Title: Sus scrofa VPS35 (Vacuolar protein sorting-associated protein 35)

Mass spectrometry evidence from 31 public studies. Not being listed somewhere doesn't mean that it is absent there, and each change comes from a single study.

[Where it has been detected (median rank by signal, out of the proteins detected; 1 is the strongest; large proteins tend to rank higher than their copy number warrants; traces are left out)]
- kidney  rank 320 of 3300 (1 study)
- cerebral cortex  rank 370 of 4600 (1 study)
- small intestine submucosa  rank 200 of 1300 (1 study)
- lung lower lobe  rank 360 of 3200 (1 study)
- caudate nucleus  rank 460 of 5100 (1 study)
- lung upper lobe  rank 370 of 2900 (1 study)
- airway leukocytes  rank 340 of 2400 (1 study)
- lung  rank 500 of 4200 (2 studies, 450 to 560)
- jejunum (Sus scrofa domesticus with Porcine epidemic diarrhea virus)  rank 280 of 1300 (1 study)
- jejunum  rank 290 of 1300 (1 study)
- pancreatic ductal organoids  rank 730 of 8300 (1 study)
- peripheral blood mononuclear cells  rank 510 of 2800 (1 study)
- stomach fundus  rank 470 of 2400 (1 study)
- endometrium  rank 690 of 5100 (1 study)
- pancreas  rank 820 of 6500 (2 studies, 750 to 890)
- lung  rank 550 of 2800 (2 studies, 350 to 750)
- proximal colon  rank 640 of 3500 (1 study)
- distal colon  rank 640 of 3200 (1 study)
- longissimus dorsi muscle  rank 840 of 5100 (1 study)
- vocal fold  rank 480 of 1600 (1 study)
- artery  rank 570 of 2100 (1 study)
- jejunum  rank 740 of 3500 (1 study)
- anterior pituitary cells  rank 1000 of 6400 (1 study)
- ileum  rank 760 of 3300 (1 study)
- liver  rank 810 of 3700 (2 studies, 740 to 890)
- duodenum  rank 880 of 3500 (1 study)
- granulosa cells  rank 1000 of 3700 (2 studies, 850 to 1200)
- right atrium  rank 1300 of 5200 (1 study)
- heart left ventricle  rank 910 of 2400 (2 studies, 860 to 960)
- left atrium  rank 1400 of 5200 (1 study)
- cecum  rank 1200 of 3500 (1 study)
- heart  rank 740 of 1400 (1 study)
- breast  rank 940 of 2200 (1 study)
- left ventricle  rank 1400 of 5000 (1 study)
- right ventricle  rank 1600 of 5000 (1 study)
- stomach pylorus  rank 1300 of 3000 (1 study)
- heart  rank 1100 of 2400 (1 study)
- IPEC-J2 cells (Sus scrofa with Salmonella enterica)  rank 1100 of 2100 (1 study)
- IPEC-J2 cells  rank 1200 of 2000 (1 study)
- skeletal muscle  rank 1500 of 3000 (1 study)

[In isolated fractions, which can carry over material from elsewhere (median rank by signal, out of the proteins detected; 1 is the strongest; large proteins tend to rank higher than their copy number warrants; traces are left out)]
- kidney, cytosol  rank 460 of 1600 (1 study)
- gastric parietal cells, tubulovesicles  rank 600 of 2400 (1 study)
- gastric parietal cells, stimulation-associated vesicles  rank 630 of 2400 (1 study)
- artery, decellularized extracellular matrix  rank 680 of 2400 (1 study)